## Drosophila melanogaster CG17926 (Uncharacterized protein, isoform H)

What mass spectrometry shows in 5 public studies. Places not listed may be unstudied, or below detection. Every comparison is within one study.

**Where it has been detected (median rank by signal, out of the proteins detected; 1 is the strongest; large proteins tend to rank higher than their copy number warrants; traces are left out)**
• flight muscle; #330 of 2200 (1 study)
• whole body; #1000 of 4300 (2 studies, 970 to 1100)
• larva; #1600 of 5000 (1 study)
• prepupa; #2800 of 6900 (1 study)

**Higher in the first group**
• dissected guts of adult male Drosophila melanogaster; P. entomophila infection (16 h) vs uninfected: 3x (n=5)